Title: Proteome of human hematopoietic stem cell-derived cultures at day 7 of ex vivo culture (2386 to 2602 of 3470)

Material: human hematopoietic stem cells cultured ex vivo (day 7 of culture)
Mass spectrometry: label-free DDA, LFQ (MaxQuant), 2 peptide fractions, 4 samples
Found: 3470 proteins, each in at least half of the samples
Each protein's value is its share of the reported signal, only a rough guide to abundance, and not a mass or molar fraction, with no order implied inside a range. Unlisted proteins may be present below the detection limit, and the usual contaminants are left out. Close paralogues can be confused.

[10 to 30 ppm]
gene	protein
ABCF3	ATP-binding cassette sub-family F member 3
ABHD10	Palmitoyl-protein thioesterase ABHD10, mitochondrial
ABRAXAS2	BRISC complex subunit Abraxas 2
ACOT9	Acyl-coenzyme A thioesterase 9, mitochondrial
ACTR1B	Beta-centractin
ACYP1	Acylphosphatase-1
AGFG2	Arf-GAP domain and FG repeat-containing protein 2
AGO2	Protein argonaute-2
AGPAT5	1-acyl-sn-glycerol-3-phosphate acyltransferase epsilon
AGTRAP	Type-1 angiotensin II receptor-associated protein
ALKBH5	RNA demethylase ALKBH5
ANXA6	Annexin A6
ARAP1	Arf-GAP with Rho-GAP domain, ANK repeat and PH domain-containing protein 1
ARFGAP3	ADP-ribosylation factor GTPase-activating protein 3
ARHGAP17	Rho GTPase-activating protein 17
ARHGEF1	Rho guanine nucleotide exchange factor 1
ARID1A	AT-rich interactive domain-containing protein 1A
ARL6IP5	PRA1 family protein 3
ATAD3B	ATPase family AAA domain-containing protein 3B
ATF7IP	Activating transcription factor 7-interacting protein 1
BAG3	BAG family molecular chaperone regulator 3
BAZ1B	Tyrosine-protein kinase BAZ1B
BCKDHA	2-oxoisovalerate dehydrogenase subunit alpha, mitochondrial
BICD2	Protein bicaudal D homolog 2
BLOC1S1	Biogenesis of lysosome-related organelles complex 1 subunit 1
BRAT1	Integrator complex assembly factor BRAT1
BUD23	18S rRNA (guanine-N(7))-methyltransferase
C19orf25	UPF0449 protein C19orf25
CAAP1	Caspase activity and apoptosis inhibitor 1
CBS	Cystathionine beta-synthase
CCDC47	PAT complex subunit CCDC47
CCZ1B/CCZ1	Vacuolar fusion protein CCZ1 homolog B
CDC16	Cell division cycle protein 16 homolog
CDCA5	Sororin
CDK5	Cyclin-dependent kinase 5
CENPB	Major centromere autoantigen B
CENPS	Centromere protein S
CNOT11	CCR4-NOT transcription complex subunit 11
CNOT7	CCR4-NOT transcription complex subunit 7
COA3	Cytochrome c oxidase assembly factor 3 homolog, mitochondrial
COG5	Conserved oligomeric Golgi complex subunit 5
COIL	Coilin
COMT	Catechol O-methyltransferase
CPSF4	Cleavage and polyadenylation specificity factor subunit 4
CRLF3	Cytokine receptor-like factor 3
CRNKL1	Crooked neck-like protein 1
CRYZ	Quinone oxidoreductase
CTNND1	Catenin delta-1
CTR9	RNA polymerase-associated protein CTR9 homolog
CTSL	Procathepsin L
CTSZ	Cathepsin Z
CUL4B	Cullin-4B
CUSTOS	Protein CUSTOS
CWC22	Pre-mRNA-splicing factor CWC22 homolog
DCTPP1	dCTP pyrophosphatase 1
DCUN1D5	DCN1-like protein 5
DDX41	Probable ATP-dependent RNA helicase DDX41
DHX29	ATP-dependent RNA helicase DHX29
DHX36	ATP-dependent DNA/RNA helicase DHX36
DIS3	Exosome complex exonuclease RRP44
DNAJC17	DnaJ homolog subfamily C member 17
DNAJC21	DnaJ homolog subfamily C member 21
DTX3L	E3 ubiquitin-protein ligase DTX3L
DYNC1LI2	Cytoplasmic dynein 1 light intermediate chain 2
EIF2D	Eukaryotic translation initiation factor 2D
EIF4E2	Eukaryotic translation initiation factor 4E type 2
ERCC6L	DNA excision repair protein ERCC-6-like
ERLIN1	Erlin-1
EXOC8	Exocyst complex component 8
F11R	Junctional adhesion molecule A
FASTKD2	FAST kinase domain-containing protein 2, mitochondrial
FN3KRP	Ketosamine-3-kinase
FOXK1	Forkhead box protein K1
GALK1	Galactokinase
GAPVD1	GTPase-activating protein and VPS9 domain-containing protein 1
GLMN	Glomulin
GMFB	Glia maturation factor beta
GNAQ	Guanine nucleotide-binding protein G(q) subunit alpha
GNL2	Nucleolar GTP-binding protein 2
GOLIM4	Golgi integral membrane protein 4
GPHN	Gephyrin
GRIPAP1	GRIP1-associated protein 1
GTPBP1	GTP-binding protein 1
GYS1	Glycogen [starch] synthase, muscle
HAUS4	HAUS augmin-like complex subunit 4
HOOK3	Protein Hook homolog 3
HPGDS	Hematopoietic prostaglandin D synthase
INF2	Inverted formin-2
INTS11	Integrator complex subunit 11
INTS13	Integrator complex subunit 13
IPO8	Importin-8
IRF2BP1	Interferon regulatory factor 2-binding protein 1
JMJD6	Bifunctional arginine demethylase and lysyl-hydroxylase JMJD6
KCMF1	E3 ubiquitin-protein ligase KCMF1
KYAT3	Kynurenine--oxoglutarate transaminase 3
L2HGDH	L-2-hydroxyglutarate dehydrogenase, mitochondrial
LNPEP	Leucyl-cystinyl aminopeptidase
MBD2	Methyl-CpG-binding domain protein 2
MCCC1	Methylcrotonoyl-CoA carboxylase subunit alpha, mitochondrial
MCCC2	Methylcrotonoyl-CoA carboxylase beta chain, mitochondrial
METTL2B/METTL2A	tRNA N(3)-cytidine methyltransferase METTL2B
MFF	Mitochondrial fission factor
MGME1	Mitochondrial genome maintenance exonuclease 1
MIF	Macrophage migration inhibitory factor
MIPEP	Mitochondrial intermediate peptidase
MMAB	Corrinoid adenosyltransferase MMAB
MOGS	Mannosyl-oligosaccharide glucosidase
MORF4L1	Mortality factor 4-like protein 1
MRPL14	Large ribosomal subunit protein uL14m
MRPL16	Large ribosomal subunit protein uL16m
MRPL34	Large ribosomal subunit protein bL34m
MRPL4	Large ribosomal subunit protein uL4m
MRPS21	Small ribosomal subunit protein bS21m
MRPS5	Small ribosomal subunit protein uS5m
MTA1	Metastasis-associated protein MTA1
MTX2	Metaxin-2
NAA25	N-alpha-acetyltransferase 25, NatB auxiliary subunit
NADK2	NAD kinase 2, mitochondrial
NBN	Nibrin
NDC80	Kinetochore protein NDC80 homolog
NFE2	Transcription factor NF-E2 45 kDa subunit
NGLY1	Peptide-N(4)-(N-acetyl-beta-glucosaminyl)asparagine amidase
NOC4L	Nucleolar complex protein 4 homolog
NOL6	Nucleolar protein 6
NSMCE4A	Non-structural maintenance of chromosomes element 4 homolog A
NTPCR	Cancer-related nucleoside-triphosphatase
NUDT9	ADP-ribose pyrophosphatase, mitochondrial
NUP210	Nuclear pore membrane glycoprotein 210
NVL	Nuclear valosin-containing protein-like
NXT1	NTF2-related export protein 1
OARD1	ADP-ribose glycohydrolase OARD1
OGDH	2-oxoglutarate dehydrogenase complex component E1
ORC2	Origin recognition complex subunit 2
ORC4	Origin recognition complex subunit 4
OXA1L	Mitochondrial inner membrane protein OXA1L
PANK4	4'-phosphopantetheine phosphatase
PAPSS1	Bifunctional 3'-phosphoadenosine 5'-phosphosulfate synthase 1
PDE6D	Retinal rod rhodopsin-sensitive cGMP 3',5'-cyclic phosphodiesterase subunit delta
PGLS	6-phosphogluconolactonase
PITRM1	Presequence protease, mitochondrial
PLEKHF2	Pleckstrin homology domain-containing family F member 2
PLIN3	Perilipin-3
PNISR	Arginine/serine-rich protein PNISR
PNKP	Bifunctional polynucleotide phosphatase/kinase
POFUT1	GDP-fucose protein O-fucosyltransferase 1
POP1	Ribonucleases P/MRP protein subunit POP1
PPIH	Peptidyl-prolyl cis-trans isomerase H
PPP2R5D	Serine/threonine-protein phosphatase 2A 56 kDa regulatory subunit delta isoform
PPP4R1	Serine/threonine-protein phosphatase 4 regulatory subunit 1
PRDX4	Peroxiredoxin-4
PRKCB	Protein kinase C beta type
PSMC3IP	Homologous-pairing protein 2 homolog
PTCD1	Pentatricopeptide repeat-containing protein 1, mitochondrial
PTPN18	Tyrosine-protein phosphatase non-receptor type 18
PUS1	Pseudouridylate synthase 1 homolog
PXN	Paxillin
QRICH1	Transcriptional regulator QRICH1
RABL3	Rab-like protein 3
RAD51AP1	RAD51-associated protein 1
RALB	Ras-related protein Ral-B
RANBP9	Ran-binding protein 9
RCCD1	RCC1 domain-containing protein 1
RCL1	RNA 3'-terminal phosphate cyclase-like protein
RDH13	Retinol dehydrogenase 13
REEP5	Receptor expression-enhancing protein 5
RFESD	Rieske domain-containing protein
ROCK2	Rho-associated protein kinase 2
RPP25L	Ribonuclease P protein subunit p25-like protein
RPRD1A	Regulation of nuclear pre-mRNA domain-containing protein 1A
RPUSD2	Pseudouridylate synthase RPUSD2
RSF1	Remodeling and spacing factor 1
SCAF11	Protein SCAF11
SEPTIN8	Septin-8
SFSWAP	Splicing factor, suppressor of white-apricot homolog
SHPK	Sedoheptulokinase
SKA1	SKA complex subunit 1
SLC38A5	Sodium-coupled neutral amino acid transporter 5
SMC6	Structural maintenance of chromosomes protein 6
SNRNP27	U4/U6.U5 small nuclear ribonucleoprotein 27 kDa protein
SPG21	Maspardin
SREK1	Splicing regulatory glutamine/lysine-rich protein 1
STRN3	Striatin-3
SUGP1	SURP and G-patch domain-containing protein 1
SYMPK	Symplekin
TDP2	Tyrosyl-DNA phosphodiesterase 2
TGOLN2	Trans-Golgi network integral membrane protein 2
TIMM23/TIMM23B	Mitochondrial import inner membrane translocase subunit Tim23
TMEM30A	Cell cycle control protein 50A
TNIP1	TNFAIP3-interacting protein 1
TNPO2	Transportin-2
TP53BP1	TP53-binding protein 1
TRIM24	Transcription intermediary factor 1-alpha
TRIM33	E3 ubiquitin-protein ligase TRIM33
TRIP6	Thyroid receptor-interacting protein 6
TRMT1L	tRNA (guanine(27)-N(2))-dimethyltransferase
TRMT5	tRNA (guanine(37)-N(1))-methyltransferase
TRNAU1AP	tRNA selenocysteine 1-associated protein 1
TXNL4A	Thioredoxin-like protein 4A
UBE4A	Ubiquitin conjugation factor E4 A
UBQLN2	Ubiquilin-2
UBR5	E3 ubiquitin-protein ligase UBR5
USP36	Ubiquitin carboxyl-terminal hydrolase 36
UTP4	U3 small nucleolar RNA-associated protein 4 homolog
VAPB	Vesicle-associated membrane protein-associated protein B/C
VCPIP1	Deubiquitinating protein VCPIP1
VPS28	Vacuolar protein sorting-associated protein 28 homolog
VPS33B	Vacuolar protein sorting-associated protein 33B
WDR44	WD repeat-containing protein 44
WDR48	WD repeat-containing protein 48
WDR6	tRNA (34-2'-O)-methyltransferase regulator WDR6
WDR75	WD repeat-containing protein 75
WNK1	Serine/threonine-protein kinase WNK1
XPO6	Exportin-6
YME1L1	ATP-dependent zinc metalloprotease YME1L1
ZFP36L2	mRNA decay activator protein ZFP36L2
ZNF330	Zinc finger protein 330
ZNF593	Zinc finger protein 593